== MAP4K5 – Mitogen-activated protein kinase kinase kinase kinase in Cavia porcellus ==

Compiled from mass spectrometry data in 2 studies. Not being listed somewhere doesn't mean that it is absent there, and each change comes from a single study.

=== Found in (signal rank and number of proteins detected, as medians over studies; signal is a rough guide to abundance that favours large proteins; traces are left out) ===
- sclera | #2800 of 6100 (1 study)
- retina | #3800 of 6600 (1 study)

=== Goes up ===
- left ventricle free wall of guinea pig hearts; aortic constriction plus isoproterenol heart failure vs sham control: 1.4× (n=4)